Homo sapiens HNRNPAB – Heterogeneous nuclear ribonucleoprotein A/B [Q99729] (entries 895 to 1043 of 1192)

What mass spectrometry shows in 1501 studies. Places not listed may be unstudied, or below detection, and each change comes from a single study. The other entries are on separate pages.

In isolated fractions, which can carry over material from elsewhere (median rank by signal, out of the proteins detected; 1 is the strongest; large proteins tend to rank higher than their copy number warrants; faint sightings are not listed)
- HCT116 cells, nucleoli [rank 140 of 970 (1 study)]
- kidney organoids, cellular fraction [rank 300 of 4100 (1 study)]
- pancreatic ductal adenocarcinoma cells, secretome [rank 270 of 3100 (1 study)]
- retina, lysis buffer extract [rank 330 of 4400 (1 study)]
- PC-3 cells, membranes [rank 340 of 4600 (1 study)]
- HEK293F cells, cytosol [rank 270 of 2900 (1 study)]
- H1703 cells, culture medium [rank 170 of 1100 (1 study)]
- LN-18 cells, culture medium [rank 120 of 510 (1 study)]
- rhabdomyosarcoma cells, membranes [rank 340 of 4500 (1 study)]
- Huh7 cells, polysomes (Homo sapiens with Poliovirus) [rank 170 of 990 (1 study)]
- Huh7 cells, polysomes [rank 170 of 990 (1 study)]
- HT-29 cells, culture medium [rank 250 of 2200 (1 study)]
- tumoroids, culture medium [rank 150 of 760 (1 study)]
- H522 cells, culture medium [rank 190 of 1300 (1 study)]
- HL-60 cells, nucleus [rank 220 of 1600 (2 studies, 160 to 280)]
- H69AR cells, membranes [rank 160 of 830 (1 study)]
- brain microvascular endothelial cells, culture medium [rank 230 of 1700 (1 study)]
- HL-60 cells, SMA-resistant membranes [rank 210 of 1400 (1 study)]
- NGP cells, plasma membrane [rank 420 of 5500 (1 study)]
- AC16 cells, extracellular vesicles [rank 260 of 2000 (1 study)]
- HCT116 cells, nucleus [rank 300 of 2700 (3 studies, 140 to 590)]
- apoptotic bodies, extracellular vesicles [rank 280 of 2200 (1 study)]
- HCC4011 cells, culture medium [rank 170 of 850 (1 study)]
- LS1034 cells, culture medium [rank 450 of 5700 (1 study)]
- umbilical vein endothelial cells, mitochondria [rank 330 of 2900 (1 study)]
- glioblastoma cells, culture medium [rank 300 of 2400 (1 study)]
- induced pluripotent stem cells, culture medium [rank 250 of 1600 (1 study)]
- T98G cells, culture medium [rank 130 of 450 (1 study)]
- PANC-1 cells, culture medium [rank 290 of 2000 (2 studies, 220 to 350)]
- SH-SY5Y cells, extracellular neuromelanin-like granules [rank 280 of 1900 (1 study)]
- HEK293T cells, FUS droplets [rank 310 of 2400 (1 study)]
- OMM2.5 cells, extracellular vesicles [rank 260 of 1600 (1 study)]
- 16HBE14o- cells, microvesicles (Homo sapiens with Mycobacteroides abscessus) [rank 440 of 4500 (1 study)]
- HIPEC cells, extracellular vesicles (Homo sapiens with Human betaherpesvirus 5) [rank 310 of 2300 (1 study)]
- H1975 cells, culture medium [rank 230 of 1200 (1 study)]
- Huh7 cells, polysomes (Homo sapiens with Zika virus) [rank 210 of 960 (1 study)]
- HEK293 cells, mitochondria [rank 500 of 5600 (2 studies, 350 to 650)]
- THP-1 cells, culture medium [rank 300 of 2000 (1 study)]
- LN-308 cells, culture medium [rank 220 of 1100 (1 study)]
- pancreatic cancer cell lines, cell surface [rank 420 of 3600 (1 study)]
- Caco-2 cells, culture medium [rank 320 of 2100 (2 studies, 210 to 440)]
- HCC4006 cells, culture medium [rank 210 of 850 (1 study)]
- iPSC-derived astrocytes, culture medium [rank 400 of 3100 (1 study)]
- MDA-MB-468 cells, culture medium [rank 360 of 2400 (1 study)]
- HD-MB03 cells, nucleus [rank 340 of 2200 (1 study)]
- pancreatic cancer cell lines, culture medium [rank 390 of 2900 (2 studies, 390 to 400)]
- HNSCC cell lines, culture medium [rank 400 of 3000 (1 study)]
- NCI-H2081 cells, culture medium [rank 280 of 1400 (1 study)]
- HCC4018 cells, culture medium [rank 300 of 1500 (1 study)]
- trophectoderm stem cells, nanovesicles [rank 350 of 2100 (1 study)]
- aorta, heparin cation exchange peak [rank 350 of 1900 (1 study)]
- C-33 A cells, cytoplasm [rank 400 of 2300 (1 study)]
- lung cancer cell lines, culture medium [rank 530 of 4100 (1 study)]
- Huh7 cells, polysomes (Homo sapiens with Dengue virus) [rank 250 of 880 (1 study)]
- RKO cells, culture medium [rank 400 of 2200 (1 study)]
- Huh7 cells, nucleus [rank 570 of 4200 (1 study)]
- WI-26 fibroblasts, culture medium [rank 390 of 2000 (1 study)]
- MCF7 cells, extracellular vesicles [rank 460 of 2600 (1 study)]
- umbilical vein endothelial cells, mitochondria (Homo sapiens with Acinetobacter baumannii) [rank 450 of 2600 (1 study)]
- NCCIT cells, membranes [rank 520 of 3400 (1 study)]
- colorectal cancer cell lines, culture medium [rank 580 of 4100 (1 study)]
- HEK293 cells, exported nanoparticle-condensate complexes [rank 460 of 2500 (1 study)]
- SUIT-2 cells, culture medium [rank 400 of 1900 (1 study)]
- breast cancer bone metastatic cells, Dact1 condensates [rank 310 of 1100 (1 study)]
- coronary artery endothelial cells, nucleus [rank 320 of 1200 (1 study)]
- HEK293 cells, chromatin [rank 640 of 4500 (1 study)]
- cancer-associated fibroblasts, culture medium [rank 620 of 4100 (1 study)]
- brain microvascular endothelial cells, extracellular vesicles [rank 520 of 2900 (1 study)]
- HaCaT cells, culture medium [rank 350 of 1300 (1 study)]
- H2228 cells, culture medium [rank 360 of 1300 (1 study)]
- HUVEC, culture medium [rank 550 of 3100 (1 study)]
- ASC52telo cells, extracellular vesicles [rank 600 of 3700 (1 study)]
- K562 cells, NP-40-soluble fraction [rank 730 of 5400 (1 study)]
- MDA-MB-231 cells, culture medium [rank 520 of 2700 (3 studies, 520 to 540)]
- HIPEC cells, extracellular vesicles [rank 480 of 2200 (1 study)]
- retina, extracellular vesicles [rank 370 of 1300 (1 study)]
- stomach, ultrafiltrate below 10 kDa [rank 430 of 1700 (1 study)]
- Expi293F cells, extracellular vesicles [rank 570 of 2900 (1 study)]
- PC-3 cells, extracellular vesicles [rank 640 of 3600 (1 study)]
- fibroblasts, mitochondria [rank 530 of 2300 (1 study)]
- 3D bone model, culture medium [rank 520 of 2300 (1 study)]
- HBEC34-KT cells, culture medium [rank 410 of 1400 (1 study)]
- pancreatic stellate cells, culture medium [rank 510 of 2100 (1 study)]
- dental pulp stem cells, culture medium [rank 540 of 2300 (1 study)]
- MDA-MB-231 cells, cytosol [rank 760 of 4200 (1 study)]
- induced pluripotent stem cells, mitochondria-enriched membranes [rank 680 of 3300 (1 study)]
- SiHa cells, cytoplasm [rank 550 of 2200 (1 study)]
- LoVo cells, extracellular vesicles [rank 540 of 2000 (1 study)]
- HAP1 cells, mitochondria [rank 640 of 2700 (1 study)]
- fibroblasts, organelles [rank 1000 of 6700 (1 study)]
- NCI-H358 tumoroids, extracellular matrix extract [rank 640 of 2500 (1 study)]
- K562 cells, lysosomes [rank 790 of 3700 (1 study)]
- Jurkat cells, extracellular vesicles [rank 850 of 4100 (2 studies, 750 to 950)]
- colorectal cancer organoids, culture medium [rank 870 of 3700 (1 study)]
- iPSC-derived motor neurons, synaptosomes [rank 830 of 3300 (1 study)]
- HEK293T cells, mitochondria [rank 760 of 2800 (2 studies, 730 to 800)]
- HCT116 cells, cytoplasm [rank 830 of 3200 (1 study)]
- MDA-MB-231 cells, membranes [rank 960 of 4300 (1 study)]
- bronchial epithelial cells, mucus [rank 980 of 4000 (1 study)]
- fibroblasts, organelles (Homo sapiens with Murine respirovirus) [rank 1300 of 6700 (1 study)]
- nasal epithelial cells, mucus [rank 990 of 4000 (1 study)]
- HEK293 cells, polysome fractions 9-10 [rank 860 of 2900 (1 study)]
- retina, RIPA buffer extract [rank 1100 of 4600 (1 study)]
- HEK293 cells, soluble fraction [rank 1100 of 4300 (1 study)]
- HCT116 cells, membranes [rank 1100 of 3800 (1 study)]
- hippocampus, lysis buffer extract [rank 1200 of 4300 (1 study)]
- BEAS-2B cells, cytoplasm [rank 1100 of 3800 (1 study)]
- U2OS cells, mitochondria-enriched membranes [rank 1100 of 3900 (1 study)]
- LNCaP cells, extracellular vesicles [rank 1100 of 3800 (1 study)]
- iPSC-derived cardiac fibroblast matrix, decellularized extracellular matrix [rank 1400 of 5700 (1 study)]
- foreskin fibroblasts, cytoplasm [rank 1400 of 5900 (1 study)]
- neuroblastoma xenograft, plasma membrane [rank 1200 of 4200 (1 study)]
- IMR-90 cells, insoluble fraction [rank 1700 of 7300 (1 study)]
- Huh7 cells, cytoplasm [rank 1600 of 5700 (1 study)]

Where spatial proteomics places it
- nucleus [U2OS cells, NCI-H1568 cells, NCI-H1975 cells, NCI-H2009 cells, NCI-H727 cells, liver, HEK293 cells, SGBS adipocytes, SGBS preadipocytes, THP-1 cells, HCT116 cells, CFBE41o- cells]
- high-density nucleosol, including ribosome [HCC827 cells, MCF7 cells, NCI-H322 cells, U251 cells]

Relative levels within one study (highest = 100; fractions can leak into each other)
- haematopoietic and lymphoid cancer cell lines 100, urinary tract cancer cells 77, endometrium cancer cell lines 76, bone cancer cell lines 73, down to thyroid cancer cells 32
- embryonic stem cells 100, embryoid bodies 91, foreskin fibroblasts 51
- UT-7 cells 100, PLB-985 cells 85, SIG-M5 cells 84, SKM-1 cells 80, down to HL-60 cells 38
- SU.86.86 cells 100, KYSE-270 cells 73, COR-L24 cells 47, TT cells 27
- 2102Ep cells 100, embryonic stem cells 87, foreskin fibroblasts 21
- lateral ganglionic eminence 100, medial ganglionic eminence 85, cerebral cortex 75, striatum 68, down to cerebellar white matter 40
- induced pluripotent stem cells 100, HUVEC 30, iPSC-derived endothelial cells 30
- fractions of trophectoderm stem cells: nanovesicles 100, whole 59, extracellular vesicles 13
- stromal vascular fraction 100, adipocytes 46, white adipose tissue 40
- HuH-6 cells 100, SNU-182 cells 97, Huh7 cells 75, HuH-1 cells 70, down to SNU-387 cells 29
- H929 cells extracellular vesicles 100, MM.1S cells extracellular vesicles 73, U266 cells extracellular vesicles 21
- MIA PaCa-2 cells 100, Panc 10.05 cells 98, AsPC-1 cells 64, PANC-1 cells 60, down to SW1990 cells 40
- Huh-6 cells 100, SNU-182 cells 97, Huh7 cells 74, HuH-1 cells 70, down to SNU-387 cells 29
- CaOV3 cells 100, OVSAHO cells 99, A2780 cells 97, ES-2 cells 96, down to IGROV1 cells 45
- fractions of neural stem cells: nucleus 100, cytosol 25, whole 24
- K562 cells 100, NOMO-1 cells 98, MOLM-16 cells 46
- fractions of HEK293T cells: microsomes 100, whole 36, REEP5-positive ER membrane vesicles 21
- fractions of HEK293T cells: microsomes 100, whole 27, SEC61b-positive ER membrane vesicles 14
- fractions of MDA-MB-231 cells: large extracellular vesicles 100, blebbisomes 98, small extracellular vesicles 95, motile vesicles 27

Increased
- ZDHHC9 knockdown vs control shRNA [human 143B osteosarcoma cells]: 1.6-fold (n=3)
- gemcitabine (20 nM, 24 h) vs untreated [human A375 melanoma cells]: 1.7-fold (n=3)
- vemurafenib (24 h) vs untreated [human A375 melanoma cells]: 2-fold (n=3)
- SARS-CoV-2 infection vs mock [primary human brain astrocytes cultured from healthy cortical tissue]: 1.6-fold (n=3)
- HIV-1 and SARS-CoV-2 co-infection vs mock [primary human brain astrocytes cultured from healthy cortical tissue]: 2-fold (n=3)
- EBV infection (2 days) vs uninfected [primary B cells isolated from human peripheral blood and cultured]: 1.3-fold (n=3)
- EBV infection (4 days) vs uninfected [primary B cells isolated from human peripheral blood and cultured]: 1.7-fold (n=3)
- EBV infection (7 days) vs uninfected [primary B cells isolated from human peripheral blood and cultured]: 1.5-fold (n=3)
- EBV infection (14 days) vs uninfected [primary B cells isolated from human peripheral blood and cultured]: 1.4-fold (n=3)
- EBV infection (28 days) vs uninfected [primary B cells isolated from human peripheral blood and cultured]: 1.4-fold (n=3)
- neoplastic parenchyma vs histologically healthy acinar parenchyma [microdissected parenchymal regions of pancreas from pancreatic ductal adenocarcinoma patients]: 1.6-fold (n=9)
- YME1L siRNA vs control siRNA, in wild type [mitochondria isolated from human HEK293 cells]: 1.8-fold (n=3)
- narciclasine (24 h) vs DMSO [human HMC3 microglial cells]: 1.5-fold (n=3)
- iPSC 201B7 vs parental dermal fibroblasts [human induced pluripotent stem cells 201B7 vs human dermal fibroblasts HDF1388 in culture]: 3.2-fold (n=3)